== Mus musculus Mediator of RNA polymerase II transcription subunit 22 (Med22) ==

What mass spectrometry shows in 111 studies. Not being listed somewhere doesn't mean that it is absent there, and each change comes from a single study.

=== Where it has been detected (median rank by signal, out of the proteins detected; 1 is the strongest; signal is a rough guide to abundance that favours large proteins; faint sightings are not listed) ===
Paneth cells (Mus musculus with Salmonella enterica) | rank 1400 of 4600 (1 study)
Paneth cells | rank 1400 of 4600 (1 study)
mast cells | rank 1800 of 6600 (1 study)
hematopoietic progenitor cells | rank 2300 of 6600 (1 study)
spinal cord stem cell cultures | rank 2600 of 7700 (1 study)
oocytes | rank 1900 of 3500 (2 studies, 800 to 3000)
mini-oocytes | rank 2500 of 6000 (1 study)
glomerulus | rank 2600 of 6200 (2 studies, 2100 to 3200)
full-grown oocytes | rank 2300 of 4200 (1 study)
CD4+ T cells | rank 2800 of 6100 (3 studies, 2500 to 3800)
CD8 T cells | rank 3100 of 7100 (5 studies, 1600 to 4200)
Hepa 1-6 cells | rank 3000 of 6100 (2 studies, 1800 to 4200)
MIN6 cells | rank 3600 of 8300 (1 study)
mIMCD-3 cells | rank 2800 of 5100 (2 studies, 2500 to 3200)
C2C12 myotubes | rank 2400 of 3600 (1 study)
microglia | rank 3300 of 6700 (4 studies, 2300 to 5500)
small cell lung cancer cells | rank 3300 of 5700 (1 study)
cortical neurons | rank 3500 of 6500 (4 studies, 2100 to 4700)
activated splenocytes | rank 3100 of 5000 (1 study)
astrocytes | rank 3700 of 6800 (2 studies, 3600 to 3800)
round spermatids | rank 3500 of 6100 (2 studies)
spermatocytes | rank 3800 of 7000 (1 study)
embryo | rank 3400 of 5400 (2 studies, 3000 to 3700)
MutuDC cells | rank 3300 of 5200 (1 study)
blood progenitor cells | rank 4200 of 8300 (1 study)
gonadal adipose tissue | rank 3700 of 6400 (1 study)
posterior presomitic mesoderm | rank 4000 of 7400 (1 study)
embryonic stem cells | rank 3700 of 6200 (10 studies, middle half 3100 to 4300)
somites | rank 4200 of 7500 (1 study)
embryonic cerebral cortex | rank 3800 of 6200 (2 studies, 3100 to 4600)
lymph node T cells | rank 4100 of 7000 (1 study)
embryonic fibroblasts | rank 4000 of 6700 (11 studies, middle half 3000 to 4400)
anterior presomitic mesoderm | rank 4300 of 7500 (1 study)
pancreatic cancer cells | rank 4200 of 7100 (1 study)
BV-2 cells | rank 4200 of 7100 (2 studies, 3500 to 4900)
B16-F10 cells | rank 4300 of 7400 (1 study)
T cells | rank 4100 of 6800 (2 studies, 3400 to 4800)
BMA3.1A7 cells | rank 3700 of 5500 (1 study)
colon | rank 4700 of 8700 (2 studies, 4200 to 5300)
NIH-3T3 cells | rank 4200 of 6800 (1 study)
lung fibroblasts | rank 4300 of 7100 (1 study)
subcutaneous white adipose tissue | rank 4000 of 6100 (1 study)
lung | rank 4200 of 6800 (4 studies, 3400 to 5600)
spermatogonia | rank 4000 of 5900 (2 studies, 3200 to 4700)
embryo head | rank 4400 of 7400 (1 study)
large intestine | rank 4400 of 7300 (1 study)
head | rank 3900 of 5800 (1 study)
B16 cells | rank 3900 of 5600 (1 study)
splenic red pulp macrophages | rank 4200 of 6400 (1 study)
Th2 cells | rank 4400 of 7100 (1 study)
E0771 cells | rank 4100 of 6000 (1 study)
liver | rank 4500 of 6900 (6 studies, 2400 to 6200)
kidney | rank 4900 of 8200 (2 studies, 4000 to 5900)
bone marrow-derived macrophages | rank 4600 of 7100 (2 studies, 3700 to 5600)
stomach | rank 4700 of 7100 (1 study)
cytotoxic T cells | rank 4600 of 6800 (2 studies, 4500 to 4700)
thymus | rank 5000 of 7900 (2 studies, 5000 to 5100)
fibroblasts | rank 5100 of 7900 (1 study)
spleen | rank 5100 of 7800 (4 studies, 3600 to 5500)
brain | rank 6100 of 11000 (1 study)
spinal cord macrophages | rank 5600 of 8400 (1 study)
hippocampal neurons | rank 5500 of 8000 (1 study)
testis | rank 5700 of 8600 (3 studies, 4800 to 5900)
hepatoma cells | rank 5900 of 8600 (1 study)
glomeruli | rank 6300 of 9700 (1 study)
striatum | rank 6100 of 8800 (1 study)

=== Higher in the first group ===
activated vs naive, in primary B cells from mouse lymph nodes: 2× (n=3)
anti-CD40 + IL-4 (40 h) vs naive, in B cells purified from lymph nodes of adult C57BL/6 mice: 2.6× (n=3)
anti-IgM (40 h) vs naive, in B cells purified from lymph nodes of adult C57BL/6 mice: 1.9× (n=3)
anti-IgM + anti-CD40 (40 h) vs naive, in B cells purified from lymph nodes of adult C57BL/6 mice: 2.5× (n=3)
anti-IgM + anti-CD40 + IL-4 (40 h) vs naive, in B cells purified from lymph nodes of adult C57BL/6 mice: 2.8× (n=3)
anti-IgM + IL-4 (40 h) vs naive, in B cells purified from lymph nodes of adult C57BL/6 mice: 2.8× (n=3)
CD3/CD28 activation for 48 h vs non-stimulated, empty vector, in primary CD4+ T cells from mice transduced with an empty vector: 1.7× (n=4)
48 h vs 0 h, in mouse embryonic stem cell-derived gastruloids: 1.7× (n=3)
LPS (6 h) vs untreated, in MARCKS knockout cells, in immortalized mouse macrophages with CRISPR MARCKS knockout: 3.9× (n=3)
LPS (24 h) vs untreated, in MARCKS knockout cells, in immortalized mouse macrophages with CRISPR MARCKS knockout: 2.9× (n=3)
wild-type Citrobacter rodentium infection vs uninfected, in intestinal epithelial cells isolated from the colon of mice: 1.4× (n=2)
Pkp2 conditional knockout vs control, in right ventricle of mice: 1.6× (n=5)

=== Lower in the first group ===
anti-CD40 (40 h) vs naive, in B cells purified from lymph nodes of adult C57BL/6 mice: quantified only in naive (n=3)
4 weeks vs 1 week of age, in brain of C57BL/6J mice: 1.7× (n=9)
450 mOsm/l medium vs 350 mOsm/l control, both at 37 °C, in quiescent primary lung fibroblasts from mice, grown to confluence in culture: 1.3× (n=2)
poly(I:C) (10 µg/ml, 24 h) vs untrained, in macrophages differentiated in culture from mouse Hoxb8 progenitors with M-CSF: 1.8× (n=4)
osmotic stress (sucrose 450 mosm/L, 24 h) vs control medium, both Bpgm knockdown, in mouse embryonic fibroblast (MEF) cells: 1.7× (n=5)
24 h 2D culture of primary hepatocytes vs whole liver, in primary hepatocytes isolated from liver of adult male C57BL/6NTac mice and 2D-cultured vs liver of adult male C57BL/6NTac mice: 4.6× (n=8)
round spermatids vs late diplotene spermatocytes, in sorted male germ cells from mouse testis: 1.5× (n=3)
8 weeks vs 4 weeks of age, in spleen of C57BL/6J mice: 1.7× (n=10)

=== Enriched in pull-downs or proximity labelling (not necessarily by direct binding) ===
wild-type bait pull-down vs control pull-down, in affinity pull-downs from cultured mouse cells: quantified only in wild-type bait (n=3)
biotin-labelled p300 proximity pull-down vs no-biotin control, in streptavidin pull-downs from mouse embryonic stem cells expressing a p300 proximity-labelling fusion: quantified only in Plus biotin (n=6)
biotin-labelled p300 proximity pull-down vs no-biotin control, in streptavidin pull-downs from mouse gastruloids expressing a p300 proximity-labelling fusion: 2.5× (n=3)

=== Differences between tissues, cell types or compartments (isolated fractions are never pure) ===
pDC vs cDC2, in Mus musculus: 1.9× higher (n=4)